**Proteome of untreated human VL-17A hepatoma cells (HepG2 derivative) (1 to 359 of 6112)**

VL-17A cells come from the human hepatoblastoma-derived line HepG2 and were engineered to permanently express mouse alcohol dehydrogenase (Adh1) and human cytochrome P450 2E1, so unlike the parental line they can metabolise ethanol. These cells were grown for 48 hours in high-glucose DMEM with 10% fetal calf serum, HEPES and the selection antibiotics zeocin and geneticin, without ethanol. They served as the untreated control in an in vitro model of alcohol-associated hepatitis, and whole cells were collected for proteomics.

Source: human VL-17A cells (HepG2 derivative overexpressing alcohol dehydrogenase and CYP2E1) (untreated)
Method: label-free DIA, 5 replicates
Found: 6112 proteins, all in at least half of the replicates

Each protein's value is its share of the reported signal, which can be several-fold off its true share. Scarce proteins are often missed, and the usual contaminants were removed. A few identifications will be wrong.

| Gene | Abundance (ppm) |
| --- | --- |
| H4C1 | 77000 |
| ACTB | 44000 |
| H3-7 | 21000 |
| H2AX | 16000 |
| MIF | 12000 |
| ENO1 | 9600 |
| GAPDH | 9000 |
| KRT8 | 8700 |
| HSPE1 | 8300 |
| TPI1 | 8000 |
| HSPD1 | 6800 |
| PFN1 | 6500 |
| PRDX1 | 6300 |
| H1-4 | 5300 |
| HNRNPU | 5200 |
| H2BC14 | 5100 |
| RPS25 | 5000 |
| HSPA5 | 4900 |
| SRSF3 | 4800 |
| HSPA9 | 4700 |
| EEF1A1/EEF1A1P5 | 4600 |
| AKR1C1 | 4000 |
| RPL12 | 3800 |
| TKT | 3800 |
| LMNA | 3800 |
| RPL3 | 3700 |
| COX5A | 3700 |
| PPIA | 3600 |
| PEBP1 | 3400 |
| ALDOA | 3400 |
| RPL22 | 3200 |
| CALM1/CALM2/CALM3 | 3200 |
| PABPC1 | 3200 |
| PKM | 3000 |
| HNRNPM | 2800 |
| P4HB | 2800 |
| RPS18 | 2800 |
| TUBB4B | 2800 |
| RPL35A | 2800 |
| KRT19 | 2800 |
| PARK7 | 2800 |
| SNRPB/SNRPN | 2600 |
| HSPA8 | 2600 |
| NPM1 | 2600 |
| CFL1 | 2400 |
| SFN | 2400 |
| RPL19 | 2400 |
| HNRNPC | 2400 |
| RPL9 | 2400 |
| SRSF2 | 2400 |
| H3-3A | 2400 |
| HSP90B1 | 2400 |
| RPS13 | 2200 |
| CCT3 | 2200 |
| EZR | 2100 |
| HSP90AB1 | 2100 |
| MDH2 | 2100 |
| RPS4X | 2000 |
| ERP29 | 2000 |
| CCT6A | 2000 |
| PGK1 | 2000 |
| PDIA4 | 1900 |
| RPL28 | 1900 |
| RPL24 | 1900 |
| NCL | 1900 |
| PPIF | 1900 |
| SPTBN1 | 1900 |
| NIPSNAP1 | 1800 |
| RPL11 | 1800 |
| RPS12 | 1800 |
| RPS19 | 1800 |
| FDXR | 1800 |
| KRT18 | 1800 |
| XPNPEP3 | 1700 |
| PDIA3 | 1700 |
| DHRS2 | 1700 |
| RPS3A | 1700 |
| IGF2BP1 | 1700 |
| PGAM1 | 1600 |
| HNRNPD | 1600 |
| UGDH | 1600 |
| RPS20 | 1600 |
| ATP5F1B | 1600 |
| AK2 | 1600 |
| RPL26 | 1600 |
| RPL23 | 1600 |
| RPL13A | 1600 |
| RPS16 | 1600 |
| RPL32 | 1600 |
| GLUD1 | 1500 |
| ETFB | 1500 |
| RALY | 1500 |
| NASP | 1500 |
| ATP5ME | 1500 |
| MACROH2A1 | 1500 |
| RPL7A | 1500 |
| STMN1 | 1500 |
| EEF2 | 1400 |
| HNRNPAB | 1400 |
| PPIB | 1400 |
| H1-5 | 1400 |
| SFPQ | 1400 |
| CCT8 | 1400 |
| PCBP1 | 1400 |
| RPL6 | 1400 |
| ATP5PO | 1400 |
| RPS3 | 1300 |
| HSPA1A/HSPA1B | 1300 |
| TUBA1C | 1300 |
| TPM3 | 1300 |
| PHB1 | 1300 |
| RPL13 | 1300 |
| EEF1D | 1300 |
| SRSF4 | 1300 |
| TXNDC5 | 1300 |
| RALYL | 1300 |
| NME1 | 1300 |
| RPL31 | 1200 |
| RPL4 | 1200 |
| SUB1 | 1200 |
| PCNA | 1200 |
| IDH1 | 1200 |
| SUMO1 | 1200 |
| ATP5F1A | 1200 |
| BOLA2 | 1200 |
| RPLP1 | 1200 |
| HNRNPR | 1200 |
| RPS2 | 1200 |
| PDLIM1 | 1200 |
| ST13 | 1200 |
| PGD | 1200 |
| LYZ | 1200 |
| RPSA | 1200 |
| RPL10 | 1100 |
| YWHAG | 1100 |
| MATR3 | 1100 |
| PDIA6 | 1100 |
| RPS6 | 1100 |
| RPL34 | 1100 |
| VDAC2 | 1100 |
| SLC25A5 | 1100 |
| FLNB | 1100 |
| HNRNPA2B1 | 1100 |
| SRSF7 | 1100 |
| PPA1 | 1000 |
| PHGDH | 1000 |
| RPS7 | 1000 |
| STIP1 | 1000 |
| RPL10A | 1000 |
| FAU | 1000 |
| PCK2 | 1000 |
| GOT1 | 1000 |
| RPL27 | 1000 |
| PRDX6 | 1000 |
| ACP1 | 990 |
| DDX39B | 980 |
| SND1 | 980 |
| MAT1A | 980 |
| OLA1 | 980 |
| RAN | 970 |
| SOD1 | 970 |
| ADH1C | 960 |
| SNRPD3 | 960 |
| EIF4B | 960 |
| RPL7 | 950 |
| GPI | 940 |
| HNRNPK | 940 |
| SRM | 940 |
| RPL27A | 940 |
| EIF4A3 | 940 |
| CRYZ | 930 |
| CCT7 | 930 |
| UBE2V2 | 920 |
| VCP | 920 |
| RPS11 | 920 |
| SULT1A1 | 920 |
| DDX5 | 920 |
| RPLP2 | 910 |
| CTSB | 910 |
| RPL8 | 910 |
| ABCB6 | 910 |
| RPS23 | 910 |
| SCP2 | 900 |
| DDAH1 | 900 |
| RPL30 | 900 |
| EIF4A1 | 890 |
| NSFL1C | 890 |
| LGALS3 | 890 |
| CTSD | 880 |
| RPL21 | 880 |
| ACTN4 | 870 |
| CCT2 | 870 |
| KHSRP | 860 |
| RPL14 | 860 |
| XRCC5 | 860 |
| HADHA | 860 |
| H2AC21 | 850 |
| NQO1 | 840 |
| DDT | 840 |
| TKFC | 830 |
| CFL2 | 830 |
| NHERF1 | 820 |
| CMPK1 | 820 |
| PSMA1 | 810 |
| SNRNP70 | 810 |
| PGRMC1 | 810 |
| COX5B | 810 |
| RPS8 | 800 |
| HADHB | 800 |
| FUBP1 | 800 |
| ENO3 | 800 |
| TXNDC12 | 800 |
| HNRNPA3 | 790 |
| ALDH1A1 | 790 |
| AK4 | 780 |
| RPLP0 | 780 |
| H2AC7 | 770 |
| RPN1 | 760 |
| ECHS1 | 760 |
| TRAP1 | 760 |
| CANX | 760 |
| PCBD1 | 760 |
| HKDC1 | 750 |
| COPA | 740 |
| RPL23A | 740 |
| DDX21 | 740 |
| LSM3 | 740 |
| TUBB | 740 |
| PA2G4 | 730 |
| HNRNPA1 | 730 |
| ANXA5 | 730 |
| PSMC3 | 730 |
| HYOU1 | 730 |
| RBMX | 730 |
| TPD52L2 | 710 |
| SYNCRIP | 700 |
| RPS9 | 700 |
| ETFA | 700 |
| EIF5A | 690 |
| TALDO1 | 690 |
| SAP18 | 690 |
| PSAP | 690 |
| RPL36AL | 690 |
| ALDH18A1 | 680 |
| CUTA | 680 |
| TUBB3 | 680 |
| PRKCSH | 680 |
| AKR1C2 | 680 |
| H1-0 | 680 |
| PFDN2 | 680 |
| HSPB1 | 680 |
| RPS10 | 670 |
| MDH1 | 670 |
| WDR1 | 670 |
| H2BC3 | 670 |
| SHMT2 | 670 |
| RPL15 | 670 |
| PRDX2 | 670 |
| GDI2 | 670 |
| SPTAN1 | 660 |
| POLR3C | 640 |
| RPS15A | 640 |
| SMARCC2 | 640 |
| CALR | 630 |
| PSAT1 | 630 |
| RPS29 | 630 |
| RPL18 | 630 |
| RPL17 | 630 |
| RPL36 | 620 |
| RPL35 | 620 |
| VIL1 | 620 |
| CCT5 | 610 |
| SF3A1 | 610 |
| HSP90AA1 | 610 |
| FTL | 610 |
| THYN1 | 610 |
| SERPINH1 | 600 |
| FASN | 600 |
| QPRT | 600 |
| TUBA4A | 590 |
| TCEA1 | 590 |
| LSM4 | 590 |
| MVP | 580 |
| TUFM | 580 |
| TBCA | 580 |
| RPL5 | 570 |
| APRT | 570 |
| RPS28 | 570 |
| FKBP4 | 560 |
| PSME2 | 560 |
| TOMM34 | 560 |
| AKR1A1 | 560 |
| LDHA | 560 |
| RTCB | 560 |
| PRDX5 | 550 |
| AHCY | 550 |
| AKR1B10 | 550 |
| CKB | 550 |
| TBC1D8B | 550 |
| RNPS1 | 550 |
| CTNNB1 | 550 |
| ELAVL1 | 540 |
| TLN1 | 540 |
| CCT4 | 540 |
| BRIX1 | 540 |
| UQCRFS1P1/UQCRFS1 | 540 |
| ALYREF | 540 |
| ATP6V1G1 | 540 |
| PRDX3 | 540 |
| SRP14 | 530 |
| KHDRBS1 | 530 |
| LRRC47 | 530 |
| RPS5 | 530 |
| ATP5F1E | 530 |
| IMPDH2 | 530 |
| RPS14 | 530 |
| ECI1 | 520 |
| PTGES3 | 520 |
| PDCD5 | 520 |
| XRCC6 | 520 |
| FAM136A | 510 |
| MTHFD1 | 510 |
| CALU | 510 |
| SRSF10 | 510 |
| LAMP1 | 500 |
| ZNRD2 | 500 |
| VDAC1 | 500 |
| VAT1 | 500 |
| FLNA | 500 |
| HMGB1 | 500 |
| CTTN | 500 |
| RPS27 | 500 |
| VTA1 | 500 |
| GLO1 | 490 |
| PSMD11 | 490 |
| RUVBL2 | 490 |
| SRSF11 | 490 |
| FH | 490 |
| DNPH1 | 490 |
| HDLBP | 480 |
| ARPC5L | 480 |
| ATP5PD | 480 |
| PABPC4 | 480 |
| EML4 | 480 |
| SF1 | 480 |
| PDXDC1 | 480 |
| PPP2CA | 480 |
| FAM162A | 480 |
| DPYSL2 | 470 |
| PGRMC2 | 470 |
| G3BP1 | 470 |
| FEN1 | 470 |
| IGF2BP3 | 470 |
| CSTB | 470 |
| AKR1B1 | 470 |
| RANBP1 | 470 |
| TARS1 | 470 |
| PC | 470 |
| CAPRIN1 | 470 |

Histones, cytoplasmic actin and glycolytic enzymes (ENO1, GAPDH, TPI1, ALDOA, PKM) lead the list, along with mitochondrial and ER chaperones such as HSPD1, HSPE1, HSPA9 and HSPA5. Keratins 8 and 19 are prominent, as expected for an epithelial liver-derived line. The aldo-keto reductase AKR1C1 also ranks high. Values are each protein's share of the total measured intensity, not absolute amounts.